Title: Caenorhabditis elegans nmt-1 – Probable glycylpeptide N-tetradecanoyltransferase

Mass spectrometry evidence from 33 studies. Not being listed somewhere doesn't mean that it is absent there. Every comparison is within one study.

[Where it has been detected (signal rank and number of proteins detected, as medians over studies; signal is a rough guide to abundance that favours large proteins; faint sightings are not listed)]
- gonad — rank 300 of 2500 (1 study)
- embryo — rank 300 of 1900 (1 study)
- whole animal — rank 480 of 4300 (5 studies, 200 to 1000)
- L4 larva — rank 540 of 3800 (2 studies, 450 to 620)
- whole organism — rank 570 of 4100 (6 studies, 470 to 990)
- young adult — rank 650 of 4900 (3 studies, 310 to 1500)
- whole body — rank 720 of 4900 (10 studies, middle half 580 to 890)
- intestine — rank 540 of 2100 (1 study)
- larva — rank 690 of 3300 (1 study)
- adult worm — rank 610 of 2100 (1 study)
- dauer larva — rank 780 of 3100 (1 study)
- whole worm — rank 660 of 1400 (1 study)
- gravid adult — rank 1300 of 3400 (1 study)

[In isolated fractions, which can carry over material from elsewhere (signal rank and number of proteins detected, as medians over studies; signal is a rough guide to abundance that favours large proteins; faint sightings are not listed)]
- whole-animal lysate, insoluble fraction — rank 350 of 2700 (1 study)
- whole animal, insoluble fraction — rank 520 of 3900 (1 study)
- whole-animal lysate, soluble fraction — rank 690 of 4000 (1 study)
- L4 larva, mitochondria — rank 1000 of 5900 (1 study)

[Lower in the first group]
- single whole adult Caenorhabditis elegans worms; adult day 10 vs adult day 1: 1.6-fold (n=10)
- single whole adult Caenorhabditis elegans worms; adult day 5 vs adult day 1: 1.6-fold (n=11)
- soluble fraction of lysate from non-synchronized hsp-17 deletion Caenorhabditis elegans heated at 37 °C; added Sip1 vs no added chaperone: 1.6-fold (n=4)
- whole adult C. elegans worms; daf-2(e1370) vs wild type, both at day 15 of adulthood: 2.2-fold (n=4)

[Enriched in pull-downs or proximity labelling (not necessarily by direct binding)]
- immunoprecipitates from wild-type Caenorhabditis elegans at day 5 of adulthood; anti-Lys48-linked polyubiquitin IP vs anti-FLAG control IP: quantified only in K48 polyUb IP (n=3)
- oligo(dT) pull-downs from young adult wild-type Caenorhabditis elegans worms; UV-crosslinked vs non-crosslinked oligo(dT) capture, wild type: 11-fold (n=2)
- oligo(dT) pull-downs from young adult vhl-1(ok161) mutant Caenorhabditis elegans worms; UV-crosslinked vs non-crosslinked oligo(dT) capture, vhl-1(ok161) mutant: 13-fold (n=2)

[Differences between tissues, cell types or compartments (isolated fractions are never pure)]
- Caenorhabditis elegans; gonad vs intestine, single-worm tissue: 1.6-fold higher (n=6)
- Caenorhabditis elegans; gonad vs intestine, tissue pooled from five worms: 1.6-fold higher (n=4)
- Caenorhabditis elegans; gonad vs intestine: 5.2-fold higher (n=3)